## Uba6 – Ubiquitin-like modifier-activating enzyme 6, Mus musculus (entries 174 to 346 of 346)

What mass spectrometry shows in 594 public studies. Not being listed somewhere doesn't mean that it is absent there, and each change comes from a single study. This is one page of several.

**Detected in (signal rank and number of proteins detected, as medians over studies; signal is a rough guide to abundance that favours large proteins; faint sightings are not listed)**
retina: rank 1800 of 4800 (7 studies, 680 to 2800)
ventral tegmental area: rank 1500 of 3200 (1 study)
BMA3.1A7 cells: rank 2000 of 5500 (1 study)
cortical cultures: rank 1800 of 4200 (1 study)
submandibular gland: rank 1700 of 3900 (1 study)
lung tumor-derived cells: rank 1200 of 1800 (1 study)
frontal cortex: rank 2000 of 5400 (2 studies, 1900 to 2100)
liver endothelial cells: rank 1800 of 4100 (1 study)
AML12 cells: rank 1800 of 4100 (3 studies, 1100 to 2100)
subcutaneous adipose tissue: rank 2600 of 8700 (1 study)
thymus: rank 2400 of 7800 (3 studies, 860 to 2600)
macrophages: rank 2100 of 5500 (2 studies, 1800 to 2300)
gonadal white adipocytes: rank 2400 of 7600 (1 study)
Paneth cells: rank 1900 of 4600 (1 study)
RAW264.7 cells (Mus musculus with Streptococcus suis): rank 1500 of 2800 (1 study)
stomach: rank 2500 of 7700 (3 studies, 2400 to 3200)
sublingual gland: rank 1800 of 3900 (1 study)
Th17 cells: rank 1900 of 4600 (2 studies, 1500 to 2400)
intestinal organoids: rank 2100 of 5300 (2 studies, 1800 to 2400)
brainstem: rank 2000 of 5000 (2 studies, 1900 to 2100)
lung neutrophils: rank 1800 of 4000 (2 studies, 1300 to 2300)
cultured microglia: rank 2400 of 7000 (1 study)
brown adipose tissue: rank 2000 of 4700 (7 studies, 1100 to 3300)
Paneth cells (Mus musculus with Salmonella enterica): rank 1900 of 4600 (1 study)
activated T cells: rank 1400 of 2300 (1 study)
epididymal white adipose tissue: rank 2100 of 5500 (4 studies, 1500 to 3000)
Pfa1 cells: rank 1900 of 4100 (1 study)
neural stem cells: rank 1900 of 4000 (3 studies, 1100 to 2600)
kidney: rank 2200 of 5800 (20 studies, middle half 2000 to 2500)
granulosa cells: rank 1700 of 3200 (1 study)
bone marrow monocytes: rank 1900 of 4100 (1 study)
synovial fluid cells: rank 1700 of 3100 (1 study)
hepatoma cells: rank 2800 of 8600 (1 study)
spinal cord: rank 1800 of 3500 (3 studies, 1300 to 1900)
cortical cultures (Mus musculus with Human alphaherpesvirus 1): rank 1900 of 4100 (1 study)
cortico-hippocampal neurons: rank 1900 of 3800 (1 study)
KP-1 cells: rank 1900 of 3600 (1 study)
soleus muscle: rank 2200 of 5000 (3 studies, 2100 to 2600)
mammary tumor cells: rank 1600 of 2700 (1 study)
forepaw: rank 1800 of 3500 (1 study)
inhibitory forebrain neurons: rank 1900 of 3800 (1 study)
microglia: rank 2400 of 6000 (9 studies, middle half 1900 to 2600)
right atrium: rank 2300 of 5500 (2 studies, 2000 to 2600)
skeletal muscle: rank 1900 of 3800 (5 studies, 1800 to 3200)
ileum: rank 2400 of 6100 (1 study)
cortical thymic epithelial cells: rank 1700 of 2900 (1 study)
leukemia stem cells: rank 2400 of 6100 (2 studies, 2400 to 2500)
muscle stem cells: rank 2400 of 5900 (2 studies, 1900 to 2900)
left atrium: rank 2300 of 5300 (2 studies, 2100 to 2500)
distal colon: rank 2500 of 6000 (1 study)
glomerulus: rank 2300 of 5100 (2 studies, 2000 to 2700)
hippocampal neurons: rank 2800 of 7300 (2 studies, 2500 to 3100)
3T3-L1 adipocytes: rank 1800 of 3000 (1 study)
colon: rank 2300 of 4800 (7 studies, 1400 to 3400)
pancreatic cancer cells: rank 2800 of 7100 (1 study)
Hoxb8-derived neutrophils: rank 2100 of 3900 (1 study)
large intestine: rank 2800 of 7300 (1 study)
medial prefrontal cortex: rank 1600 of 2400 (1 study)
peritoneal macrophages: rank 2800 of 6800 (1 study)
proximal colon: rank 2600 of 5900 (1 study)
colon (Mus musculus with Citrobacter rodentium): rank 2300 of 4700 (1 study)
liver: rank 2600 of 5700 (55 studies, middle half 1900 to 3000)
blood plasma: rank 1700 of 2400 (1 study)
intestine: rank 3000 of 7600 (3 studies, 2100 to 4100)
gonadal adipose tissue: rank 2800 of 6400 (1 study)
GT1-7 cells: rank 2100 of 3700 (1 study)
heart left ventricle: rank 2500 of 5000 (3 studies, 1200 to 2900)
C2C12 myotubes: rank 2600 of 5400 (2 studies, 1700 to 3400)
MEF cells: rank 2500 of 5100 (1 study)
dentate gyrus granule cell layer: rank 2200 of 3700 (1 study)
bone marrow-derived dendritic cells: rank 2000 of 3200 (1 study)
astrocytes: rank 2900 of 6800 (2 studies, 2100 to 3800)
small intestine: rank 2800 of 6000 (2 studies, 2300 to 3200)
subcutaneous white adipose tissue: rank 2800 of 6100 (3 studies, 2500 to 2900)
Pfa1 embryonic fibroblasts: rank 1900 of 2800 (1 study)
cerebellum: rank 2700 of 5700 (8 studies, middle half 2200 to 3300)
right ventricle: rank 2500 of 4900 (2 studies, 2300 to 2800)
colon epithelium (Mus musculus with Citrobacter rodentium): rank 2900 of 6300 (1 study)
jejunum: rank 2700 of 5400 (3 studies, 720 to 2900)
blood myeloid cells: rank 2900 of 6000 (1 study)
cardiomyocytes: rank 2800 of 5800 (2 studies, 1900 to 3800)
mast cells: rank 3000 of 6600 (1 study)
kidney glomerulus: rank 3600 of 8800 (1 study)
forearm bone: rank 3000 of 6400 (1 study)
forebrain excitatory neurons: rank 2600 of 4700 (1 study)
cecum: rank 2500 of 4200 (1 study)
left ventricle: rank 2700 of 4900 (3 studies, 2100 to 3200)
glomerular endothelial cells: rank 2500 of 4000 (1 study)
cultured hippocampal neurons: rank 2600 of 4400 (1 study)
hippocampal CA pyramidal cell layer: rank 2400 of 3800 (1 study)
brain endothelial cells: rank 3200 of 6400 (2 studies, 3100 to 3200)
alveolar type 2 cells: rank 2400 of 3700 (1 study)
NCU10K cells: rank 2400 of 3600 (1 study)
femur: rank 3200 of 6200 (1 study)
splenic red pulp macrophages: rank 3300 of 6400 (1 study)
heart: rank 2800 of 4700 (13 studies, middle half 1900 to 3000)
pelvis: rank 3200 of 6100 (1 study)
adipose tissue: rank 3400 of 6500 (1 study)
intestinal epithelial cells: rank 3700 of 7300 (1 study)
dentate gyrus: rank 3000 of 4700 (1 study)
J774A.1 cells: rank 3400 of 5900 (1 study)
thoracic aorta: rank 3900 of 7900 (1 study)
kidney tubules: rank 3400 of 6100 (2 studies, 3100 to 3800)
aorta: rank 3200 of 4800 (1 study)
hippocampal graft (Homo sapiens with Mus musculus): rank 4400 of 7600 (1 study)

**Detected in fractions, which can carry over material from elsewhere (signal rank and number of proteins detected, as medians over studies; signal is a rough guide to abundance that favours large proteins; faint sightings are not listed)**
embryonic fibroblasts, cytoplasm: rank 130 of 2000 (1 study)
embryonic stem cells, nucleus: rank 590 of 4200 (1 study)
embryonic stem cells, chromatin: rank 830 of 7900 (1 study)
MH-S cells, extracellular vesicles: rank 620 of 4300 (1 study)
mesothelial cells, cytosol: rank 680 of 4200 (1 study)
primary myoblasts, cytoplasm: rank 650 of 3800 (1 study)
gastrocnemius muscle, soluble fraction: rank 790 of 4300 (1 study)
embryonic fibroblasts, membranes: rank 760 of 3700 (1 study)
embryonic stem cells, cytosol: rank 730 of 3300 (1 study)
cerebral cortex, cytosol: rank 1200 of 8200 (1 study)
hippocampus, cytosol: rank 1200 of 7800 (1 study)
cerebral cortex, synaptoneurosomes: rank 1300 of 8600 (1 study)
bone marrow, cytoplasm: rank 1300 of 7300 (1 study)
C2C12 cells, cytoplasm: rank 1400 of 6900 (1 study)
pancreas, soluble fraction: rank 1100 of 4000 (1 study)
brain endothelial cells, extracellular vesicles: rank 1200 of 4900 (1 study)
small intestinal epithelial cells, cytosol: rank 1300 of 4900 (1 study)
epiblast stem cells, chromatin: rank 1200 of 4000 (1 study)
brain and spinal cord, myelin: rank 1200 of 4400 (1 study)
liver, cytoplasm: rank 1700 of 6600 (1 study)
lung, nuclear extract: rank 1800 of 7400 (1 study)
cerebral cortex, synaptosomes: rank 2200 of 8100 (1 study)

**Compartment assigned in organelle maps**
cytosol: liver, E14TG2a cells
actin-binding proteins: cortical neurons

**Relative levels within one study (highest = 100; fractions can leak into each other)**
8-cell embryo 100, 2-cell embryo 92, germinal vesicle oocytes 87, metaphase II oocytes 83, down to blastocyst 33
spleen 100, thymus 75
4-cell embryo 100, late 2-cell embryo 95, 8-cell embryo 86, late 1-cell embryo 85, down to blastocyst 30
spleen 100, bone marrow 91, brain 91, stomach 82, down to liver 49
paw skin 100, sciatic nerve 61, dorsal root ganglion 44, dorsal spinal cord 44
fractions of neural stem cells: cytosol 100, whole 50, nucleus 5
fractions of 4T1 cells: large extracellular vesicles 100, small extracellular vesicles 86, blebbisomes 57, 2800 g pellet 42, down to motile vesicles 19

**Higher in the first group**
trametinib plus nintedanib (3 days) vs untreated, in secreted proteins in concentrated culture supernatant of mouse 9091 pancreatic cancer cells: 1.6x (n=3)
day 3 vs day 0 of reprogramming, CYLD-deficient, in mouse embryonic fibroblasts and early iPSC colonies during reprogramming with Yamanaka factors: 1.8x (n=3)
medium from Atg7 knockout adipocytes vs medium from wild type adipocytes, both on high-fat diet, in medium conditioned for 24 h by gonadal white adipose tissue adipocytes from high-fat-diet-fed mice: 1.5x (n=4)
unilateral ureteral obstruction vs sham operation, in kidney of adult mice: 2.2x (n=5)
ethanol vs untreated, in wild-type cells, in mouse kidney medullary (KM) cells: 2.7x (n=3)
ethanol vs untreated, in Bbs4 knockout cells, in mouse kidney medullary (KM) cells: 2.3x (n=3)
SEKI melanoma xenograft cachexia vs tumour-free controls, males, in liver of BALB/c nude mice: 1.4x (n=2)
hepatocyte-specific Atg7 knockout vs control, in cytoplasmic fraction of livers from 3-month-old C57BL/6 mice: 2x
hepatocyte Atg7 knockout with p62 S351A vs control, in cytoplasmic fraction of livers from 3-month-old C57BL/6 mice: 1.6x
old vs young, in back skin of mice: 1.4x (n=4)

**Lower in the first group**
blastocyst vs full-grown oocyte, in blastocysts from C57BL/6J female x PWK/PhJ male mice, cultured in vitro from 8-cell embryos vs full-grown oocytes of C57BL/6J female mice: 9.8x (n=2)
wild-type C. rodentium-attached cells (6 dpi) vs uninfected, in EpCAM+ colonic epithelial cells sorted from distal colon of C57BL/6 mice: 1.3x (n=3)
CRM12 C. rodentium-attached cells (6 dpi) vs uninfected, in EpCAM+ colonic epithelial cells sorted from distal colon of C57BL/6 mice: 1.4x (n=3)
p62 T352A knock-in vs p62 wild type, both with hepatocyte Atg7 knockout, in cytoplasmic fraction of livers from 3-month-old C57BL/6 mice: 1.6x
IgE and IL-4 vs untreated, in cultured primary mouse mast cells: 1.5x (n=4)
day 21 vs day 7 of osteogenic differentiation, in matrix vesicles isolated from extracellular matrix of MC3T3-E1 mouse osteoblast cultures: 1.4x (n=3)
4F mini-oocytes (day 21) vs in vivo fully grown oocytes, in oocyte-like cells (mini-oocytes) induced in culture from mouse embryonic stem cells vs fully grown oocytes collected from ovaries of mice: 2.3x (n=3)
8F mini-oocytes (day 21) vs in vivo fully grown oocytes, in oocyte-like cells (mini-oocytes) induced in culture from mouse embryonic stem cells vs fully grown oocytes collected from ovaries of mice: 2.2x (n=3)
valinomycin with oleic acid vs valinomycin alone, in mouse NIH-3T3 fibroblasts: 4.8x (n=3)

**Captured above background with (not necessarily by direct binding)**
hydroxylamine-treated vs no-hydroxylamine control, untreated cells, in acyl-biotin exchange pull-downs from immortalized mouse bone marrow-derived macrophages: 7.1x (n=3)
hydroxylamine-treated vs no-hydroxylamine control, LPS-stimulated cells, in acyl-biotin exchange pull-downs from immortalized mouse bone marrow-derived macrophages: 6.1x (n=3)
Anxa1-Cre APEX2 pull-down vs Cre-negative control, Lrrk2 G2019S vehicle, in streptavidin pull-downs of APEX2-biotinylated proteins from the substantia nigra pars compacta of adult mice with Anxa1-Cre-targeted dopamine neurons: 21x (n=3)

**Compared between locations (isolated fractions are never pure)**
MoVes vs small EVs, in extracellular vesicles from mouse 4T1 breast cancer cells: 3.9x lower (n=3)
MoVes vs large EVs, in extracellular vesicles from mouse 4T1 breast cancer cells: 5.8x lower (n=3)
isolated brain endothelial cells vs full brain tissue, in Mus musculus: 1.8x lower (n=4)
GFP-positive interneurons vs GFP-negative cells, both sham, in Mus musculus: 5.7x higher (n=6)
nuclear extract vs cytosolic fraction, in fractions of E14 mouse embryonic stem cells: 19x lower (n=2)
kidney vs brain, in Mus musculus: 1.5x lower (n=2)
kidney vs brain, in Mus musculus: 1.4x lower (n=2)
liver vs brain, in Mus musculus: 1.5x lower (n=2)
liver vs brain, in Mus musculus: 1.4x lower (n=2)
lung vs liver, ZT7, in Mus musculus nuclear extract: 2.4x higher (n=3)
nucleus vs whole cell input, in mouse neural stem cells: 11x lower (n=4)
nucleus vs cytosol, in mouse neural stem cells: 22x lower (n=4)
TIS vs parental cell lysate, in Mus musculus T-cell blasts: 6.7x lower (n=3)
exosomes vs parental cell lysate, in Mus musculus T-cell blasts: 3.7x lower (n=3)

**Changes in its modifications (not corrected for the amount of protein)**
S743 phosphorylation (Q8C7R4): 32 °C vs 37 °C, both in 350 mOsm/l medium, in quiescent primary lung fibroblasts from mice, grown to confluence in culture: 2x lower (n=2)